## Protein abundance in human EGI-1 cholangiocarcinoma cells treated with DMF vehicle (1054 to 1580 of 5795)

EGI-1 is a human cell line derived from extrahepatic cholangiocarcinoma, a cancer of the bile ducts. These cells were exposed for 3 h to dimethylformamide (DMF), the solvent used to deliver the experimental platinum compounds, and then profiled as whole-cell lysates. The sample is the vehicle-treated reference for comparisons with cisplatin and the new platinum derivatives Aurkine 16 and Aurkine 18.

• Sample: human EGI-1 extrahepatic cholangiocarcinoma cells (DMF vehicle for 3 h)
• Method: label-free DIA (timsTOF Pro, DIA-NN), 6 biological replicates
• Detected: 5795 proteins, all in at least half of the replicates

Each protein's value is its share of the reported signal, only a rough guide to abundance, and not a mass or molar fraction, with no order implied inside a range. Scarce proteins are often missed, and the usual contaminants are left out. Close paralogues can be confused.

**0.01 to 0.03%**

| gene | accession |
| --- | --- |
| AAAS | Q9NRG9 |
| AAMP | Q13685 |
| AASDHPPT | Q9NRN7 |
| ABCD3 | P28288 |
| ABCF2 | Q9UG63 |
| ABHD14B | Q96IU4 |
| ACACA | Q13085 |
| ACADVL | P49748 |
| ACIN1 | Q9UKV3 |
| ACOT9 | Q9Y305 |
| ACTL6A | O96019 |
| ACTN2 | P35609 |
| ACTR1B | P42025 |
| ACY1 | Q03154 |
| ADAR | P55265 |
| ADH5 | P11766 |
| ADK | P55263 |
| ADSL | P30566 |
| AFG3L2 | Q9Y4W6 |
| AGFG1 | P52594 |
| AGPS | O00116 |
| AHCYL1 | O43865 |
| AIFM1 | O95831 |
| AIMP1 | Q12904 |
| AK1 | P00568 |
| AK3 | Q9UIJ7 |
| AKR1A1 | P14550 |
| AKT1S1 | Q96B36 |
| ALCAM | Q13740 |
| ALDH7A1 | P49419 |
| ALDH9A1 | P49189 |
| ALPP | P05187 |
| ANXA7 | P20073 |
| AP1M2 | Q9Y6Q5 |
| AP2A2 | O94973 |
| AP2S1 | P53680 |
| APEX1 | P27695 |
| APMAP | Q9HDC9 |
| ARF6 | P62330 |
| ARHGAP29 | Q52LW3 |
| ARL3 | P36405 |
| ARL6IP1 | Q15041 |
| ARMC1 | Q9NVT9 |
| ASPH | Q12797 |
| ASS1 | P00966 |
| ATAD3A | Q9NVI7 |
| ATP5ME | P56385 |
| ATP5PD | O75947 |
| ATP6V0D1 | P61421 |
| ATP6V1A | P38606 |
| BABAM2 | Q9NXR7 |
| BAG2 | O95816 |
| BANF1 | O75531 |
| BCL2L1 | Q07817 |
| BIN1 | O00499 |
| BOLA2 | Q9H3K6 |
| BOP1 | Q14137 |
| BPNT1 | O95861 |
| BRD2 | P25440 |
| BYSL | Q13895 |
| BZW2 | Q9Y6E2 |
| CAPZA2 | P47755 |
| CARM1 | Q86X55 |
| CASP8 | Q14790 |
| CBX3 | Q13185 |
| CCDC124 | Q96CT7 |
| CCNB1 | P14635 |
| CD2BP2 | O95400 |
| CD44 | P16070 |
| CDA | P32320 |
| CDC5L | Q99459 |
| CDC73 | Q6P1J9 |
| CDCP1 | Q9H5V8 |
| CDK2 | P24941 |
| CHMP1A | Q9HD42 |
| CHMP2B | Q9UQN3 |
| CHORDC1 | Q9UHD1 |
| CHP1 | Q99653 |
| CIAO2B | Q9Y3D0 |
| CKAP5 | Q14008 |
| CLIC4 | Q9Y696 |
| CLPP | Q16740 |
| CLTB | P09497 |
| CLTCL1 | P53675 |
| CNDP2 | Q96KP4 |
| CNN2 | Q99439 |
| CNN3 | Q15417 |
| CNPY2 | Q9Y2B0 |
| COASY | Q13057 |
| COPS3 | Q9UNS2 |
| COPZ1 | P61923 |
| CORO1B | Q9BR76 |
| COX5A | P20674 |
| CPOX | P36551 |
| CPSF3 | Q9UKF6 |
| CPSF6 | Q16630 |
| CPSF7 | Q8N684 |
| CRYZ | Q08257 |
| CSK | P41240 |
| CSRP1 | P21291 |
| CSTF1 | Q05048 |
| CSTF2 | P33240 |
| CTPS1 | P17812 |
| CTSB | P07858 |
| CYCS | P99999 |
| CYFIP1 | Q7L576 |
| DAZAP1 | Q96EP5 |
| DBN1 | Q16643 |
| DBNL | Q9UJU6 |
| DCTD | P32321 |
| DCTN1 | Q14203 |
| DCUN1D5 | Q9BTE7 |
| DDX39A | O00148 |
| DDX42 | Q86XP3 |
| DDX46 | Q7L014 |
| DDX47 | Q9H0S4 |
| DDX50 | Q9BQ39 |
| DFFA | O00273 |
| DHX30 | Q7L2E3 |
| DIS3 | Q9Y2L1 |
| DKC1 | O60832 |
| DLAT | P10515 |
| DNAJA2 | O60884 |
| DNAJC7 | Q99615 |
| DNAJC9 | Q8WXX5 |
| DNM3 | Q9UQ16 |
| DNPH1 | O43598 |
| DPH5 | Q9H2P9 |
| DPP3 | Q9NY33 |
| DPYSL2 | Q16555 |
| DTYMK | P23919 |
| DYNC1I2 | Q13409 |
| DYNC1LI2 | O43237 |
| DYNLL1 | P63167 |
| ECHDC1 | Q9NTX5 |
| ECHS1 | P30084 |
| EDC4 | Q6P2E9 |
| EGFR | P00533 |
| EHD2 | Q9NZN4 |
| EIF2D | P41214 |
| EIF3J | O75822 |
| EIF4A2 | Q14240 |
| EIF4G3 | O43432 |
| ELOB | Q15370 |
| EMC3 | Q9P0I2 |
| EMD | P50402 |
| ENPP4 | Q9Y6X5 |
| EPB41L2 | O43491 |
| EPCAM | P16422 |
| EPPK1 | P58107 |
| EPS8 | Q12929 |
| ERBIN | Q96RT1 |
| ERGIC1 | Q969X5 |
| F11R | Q9Y624 |
| FAF2 | Q96CS3 |
| FAM120A | Q9NZB2 |
| FAM98B | Q52LJ0 |
| FDFT1 | P37268 |
| FDX1 | P10109 |
| FIP1L1 | Q6UN15 |
| FKBP1A | P62942 |
| FLII | Q13045 |
| FLOT2 | Q14254 |
| GALE | Q14376 |
| GAR1 | Q9NY12 |
| GARS1 | P41250 |
| GATAD2B | Q8WXI9 |
| GBP1 | P32455 |
| GCLC | P48506 |
| GCLM | P48507 |
| GFM1 | Q96RP9 |
| GFPT1 | Q06210 |
| GGCT | O75223 |
| GIGYF2 | Q6Y7W6 |
| GLG1 | Q92896 |
| GLOD4 | Q9HC38 |
| GLS | O94925 |
| GLUL | P15104 |
| GMPPB | Q9Y5P6 |
| GNA11 | P29992 |
| GNAS | P63092 |
| GNG12 | Q9UBI6 |
| GNL1 | P36915 |
| GNL3 | Q9BVP2 |
| GORASP2 | Q9H8Y8 |
| GPRC5A | Q8NFJ5 |
| GRSF1 | Q12849 |
| GSDMD | P57764 |
| GSPT2 | Q8IYD1 |
| GTF2I | P78347 |
| GTF3C3 | Q9Y5Q9 |
| GTPBP4 | Q9BZE4 |
| HAT1 | O14929 |
| HCFC1 | P51610 |
| HGS | O14964 |
| HIBCH | Q6NVY1 |
| HINT1 | P49773 |
| HK1 | P19367 |
| HKDC1 | Q2TB90 |
| HP1BP3 | Q5SSJ5 |
| HSD17B10 | Q99714 |
| HSPA2 | P54652 |
| HSPA4L | O95757 |
| HSPBP1 | Q9NZL4 |
| IARS2 | Q9NSE4 |
| ICAM1 | P05362 |
| IDE | P14735 |
| IFI35 | P80217 |
| IGF2BP3 | O00425 |
| ILK | Q13418 |
| IMPA1 | P29218 |
| IMPDH1 | P20839 |
| ISOC1 | Q96CN7 |
| ISYNA1 | Q9NPH2 |
| IWS1 | Q96ST2 |
| JPT2 | Q9H910 |
| KLC1 | Q07866 |
| KLC2 | Q9H0B6 |
| KPNA3 | O00505 |
| KTN1 | Q86UP2 |
| LAMA5 | O15230 |
| LAMB3 | Q13751 |
| LAMTOR1 | Q6IAA8 |
| LARP1 | Q6PKG0 |
| LARP4 | Q71RC2 |
| LIMS1 | P48059 |
| LLPH | Q9BRT6 |
| LMO7 | Q8WWI1 |
| LNPEP | Q9UIQ6 |
| LONP1 | P36776 |
| LRRC47 | Q8N1G4 |
| LRRFIP1 | Q32MZ4 |
| LSM2 | Q9Y333 |
| LSM4 | Q9Y4Z0 |
| LSS | P48449 |
| LTA4H | P09960 |
| LYPLA2 | O95372 |
| M6PR | P20645 |
| MAP7D1 | Q3KQU3 |
| MAPK14 | Q16539 |
| MARCKSL1 | P49006 |
| MCAM | P43121 |
| MCMBP | Q9BTE3 |
| MCUR1 | Q96AQ8 |
| ME1 | P48163 |
| MEAK7 | Q6P9B6 |
| MELTF | P08582 |
| METAP2 | P50579 |
| MGST3 | O14880 |
| MKI67 | P46013 |
| MLEC | Q14165 |
| MME | P08473 |
| MMUT | P22033 |
| MRE11 | P49959 |
| MRPL19 | P49406 |
| MRPL21 | Q7Z2W9 |
| MRPL22 | Q9NWU5 |
| MRPS18B | Q9Y676 |
| MRPS23 | Q9Y3D9 |
| MRPS34 | P82930 |
| MRPS9 | P82933 |
| MTHFD2 | P13995 |
| MUC1 | P15941 |
| MVB12A | Q96EY5 |
| MYBBP1A | Q9BQG0 |
| MYH11 | P35749 |
| MYO6 | Q9UM54 |
| NAA10 | P41227 |
| NAA15 | Q9BXJ9 |
| NAE1 | Q13564 |
| NAPRT | Q6XQN6 |
| NAT10 | Q9H0A0 |
| NAXE | Q8NCW5 |
| NCAPG | Q9BPX3 |
| NCAPH | Q15003 |
| NCBP1 | Q09161 |
| NCKAP1 | Q9Y2A7 |
| NCLN | Q969V3 |
| NDRG1 | Q92597 |
| NDRG3 | Q9UGV2 |
| NDUFA4 | O00483 |
| NDUFA9 | Q16795 |
| NDUFB4 | O95168 |
| NDUFS1 | P28331 |
| NDUFS3 | O75489 |
| NDUFS8 | O00217 |
| NDUFV2 | P19404 |
| NEU1 | Q99519 |
| NFKB1 | P19838 |
| NIPSNAP1 | Q9BPW8 |
| NLE1 | Q9NVX2 |
| NNT | Q13423 |
| NOLC1 | Q14978 |
| NOMO1 | Q15155 |
| NOP2 | P46087 |
| NOP56 | O00567 |
| NSDHL | Q15738 |
| NUCB2 | P80303 |
| NUMA1 | Q14980 |
| NUP107 | P57740 |
| NUP155 | O75694 |
| NUP85 | Q9BW27 |
| NUP98 | P52948 |
| OCIAD1 | Q9NX40 |
| OGA | O60502 |
| OGFR | Q9NZT2 |
| OSBP | P22059 |
| OXSR1 | O95747 |
| P4HA1 | P13674 |
| PACSIN3 | Q9UKS6 |
| PADI1 | Q9ULC6 |
| PAFAH1B1 | P43034 |
| PAK4 | O96013 |
| PALM2AKAP2 | Q9Y2D5 |
| PBK | Q96KB5 |
| PDCD10 | Q9BUL8 |
| PDCD5 | O14737 |
| PDE12 | Q6L8Q7 |
| PDHB | P11177 |
| PDLIM7 | Q9NR12 |
| PDP1 | Q9P0J1 |
| PELP1 | Q8IZL8 |
| PEPD | P12955 |
| PES1 | O00541 |
| PFAS | O15067 |
| PFDN2 | Q9UHV9 |
| PGM2 | Q96G03 |
| PGM3 | O95394 |
| PGRMC1 | O00264 |
| PGRMC2 | O15173 |
| PHAX | Q9H814 |
| PICALM | Q13492 |
| PKP2 | Q99959 |
| PLOD1 | Q02809 |
| PLS1 | Q14651 |
| PMM2 | O15305 |
| PMPCA | Q10713 |
| POLDIP3 | Q9BY77 |
| POLR1E | Q9GZS1 |
| POLR1G | O15446 |
| POLR2E | P19388 |
| POLR2H | P52434 |
| POR | P16435 |
| PPIH | O43447 |
| PPME1 | Q9Y570 |
| PPP1R13L | Q8WUF5 |
| PPP1R18 | Q6NYC8 |
| PPP1R7 | Q15435 |
| PPP3CA | Q08209 |
| PQBP1 | O60828 |
| PRDX4 | Q13162 |
| PREP | P48147 |
| PRKAR1A | P10644 |
| PRKAR2A | P13861 |
| PRPF31 | Q8WWY3 |
| PRPF4 | O43172 |
| PRXL2A | Q9BRX8 |
| PSMB8 | P28062 |
| PSMB9 | P28065 |
| PSMD8 | P48556 |
| PSMF1 | Q92530 |
| PSMG1 | O95456 |
| PSMG2 | Q969U7 |
| PTBP3 | O95758 |
| PTK2 | Q05397 |
| PTPN1 | P18031 |
| PTRH2 | Q9Y3E5 |
| PTTG1IP | P53801 |
| PXN | P49023 |
| PYCR1 | P32322 |
| PYCR2 | Q96C36 |
| PYGL | P06737 |
| QDPR | P09417 |
| RAB18 | Q9NP72 |
| RAB21 | Q9UL25 |
| RAB28 | P51157 |
| RAB5A | P20339 |
| RAB5B | P61020 |
| RAB8A | P61006 |
| RABL3 | Q5HYI8 |
| RACGAP1 | Q9H0H5 |
| RAD21 | O60216 |
| RANBP2 | P49792 |
| RBBP4 | Q09028 |
| RBM39 | Q14498 |
| RBM4 | Q9BWF3 |
| RBMS2 | Q15434 |
| RDH11 | Q8TC12 |
| RETSAT | Q6NUM9 |
| RFC4 | P35249 |
| RFC5 | P40937 |
| RIN1 | Q13671 |
| RLIG1 | Q8N999 |
| RMDN1 | Q96DB5 |
| RO60 | P10155 |
| RPL36AL | Q969Q0 |
| RPS4Y1 | P22090 |
| RPS6KA1 | Q15418 |
| RRM2 | P31350 |
| RRS1 | Q15050 |
| RUFY2 | Q8WXA3 |
| SAE1 | Q9UBE0 |
| SARG | Q9BW04 |
| SCAMP1 | O15126 |
| SCAMP3 | O14828 |
| SCFD1 | Q8WVM8 |
| SCO1 | O75880 |
| SDCBP | O00560 |
| SDCBP2 | Q9H190 |
| SDCCAG8 | Q86SQ7 |
| SEC13 | P55735 |
| SEC23B | Q15437 |
| SEC23IP | Q9Y6Y8 |
| SEC31A | O94979 |
| SEC61B | P60468 |
| SEC63 | Q9UGP8 |
| SERPINB9 | P50453 |
| SF3A2 | Q15428 |
| SF3B6 | Q9Y3B4 |
| SFXN3 | Q9BWM7 |
| SGPL1 | O95470 |
| SH3GLB1 | Q9Y371 |
| SKP1 | P63208 |
| SLC25A13 | Q9UJS0 |
| SLC25A4 | P12235 |
| SLIRP | Q9GZT3 |
| SLK | Q9H2G2 |
| SMARCA5 | O60264 |
| SMC2 | O95347 |
| SMC3 | Q9UQE7 |
| SMC4 | Q9NTJ3 |
| SMCHD1 | A6NHR9 |
| SMIM10L2A/SMIM10L2B | P0DMW4 |
| SMS | P52788 |
| SNRPF | P62306 |
| SNRPGP15/SNRPG | A8MWD9 |
| SNW1 | Q13573 |
| SNX9 | Q9Y5X1 |
| SOD2 | P04179 |
| SON | P18583 |
| SP100 | P23497 |
| SPATS2L | Q9NUQ6 |
| SPTLC1 | O15269 |
| SRI | P30626 |
| SRP19 | P09132 |
| SRP68 | Q9UHB9 |
| SRP72 | O76094 |
| SRPK1 | Q96SB4 |
| SRRM1 | Q8IYB3 |
| SRRT | Q9BXP5 |
| SRSF5 | Q13243 |
| STIM1 | Q13586 |
| STK26 | Q9P289 |
| STK3 | Q13188 |
| STT3A | P46977 |
| SUCLA2 | Q9P2R7 |
| SUCLG1 | P53597 |
| SUCLG2 | Q96I99 |
| SUGT1 | Q9Y2Z0 |
| SUMF2 | Q8NBJ7 |
| SURF4 | O15260 |
| SYPL1 | Q16563 |
| TAPBP | O15533 |
| TCERG1 | O14776 |
| TFAM | Q00059 |
| TFB2M | Q9H5Q4 |
| TFG | Q92734 |
| THRAP3 | Q9Y2W1 |
| TIMM23 | O14925 |
| TIMM50 | Q3ZCQ8 |
| TIPRL | O75663 |
| TKFC | Q3LXA3 |
| TM9SF2 | Q99805 |
| TMCO1 | Q9UM00 |
| TMED7 | Q9Y3B3 |
| TMEM109 | Q9BVC6 |
| TMX2 | Q9Y320 |
| TMX3 | Q96JJ7 |
| TOMM34 | Q15785 |
| TOMM70 | O94826 |
| TOP2B | Q02880 |
| TOR1AIP1 | Q5JTV8 |
| TP53I3 | Q53FA7 |
| TPM1 | P09493 |
| TRA2B | P62995 |
| TRIM16 | O95361 |
| TRIP10 | Q15642 |
| TRMT112 | Q9UI30 |
| TRUB1 | Q8WWH5 |
| TSR1 | Q2NL82 |
| TTC27 | Q6P3X3 |
| TTN | Q8WZ42 |
| TUSC2 | O75896 |
| TWF1 | Q12792 |
| TXNDC12 | O95881 |
| U2AF2 | P26368 |
| U2SURP | O15042 |
| UAP1 | Q16222 |
| UBA2 | Q9UBT2 |
| UBA3 | Q8TBC4 |
| UBA6 | A0AVT1 |
| UBE2K | P61086 |
| UBE2L3 | P68036 |
| UBE2V1 | Q13404 |
| UBE2Z | Q9H832 |
| UGGT1 | Q9NYU2 |
| UMPS | P11172 |
| UNC13D | Q70J99 |
| UNC45A | Q9H3U1 |
| USO1 | O60763 |
| USP10 | Q14694 |
| UTP18 | Q9Y5J1 |
| UTP4 | Q969X6 |
| VAPB | O95292 |
| VBP1 | P61758 |
| VPS16 | Q9H269 |
| VPS25 | Q9BRG1 |
| WDR12 | Q9GZL7 |
| WDR18 | Q9BV38 |
| WDR81 | Q562E7 |
| XPNPEP3 | Q9NQH7 |
| XPO5 | Q9HAV4 |
| XRN2 | Q9H0D6 |
| YAP1 | P46937 |
| YKT6 | O15498 |
| ZC3H15 | Q8WU90 |
| ZMPSTE24 | O75844 |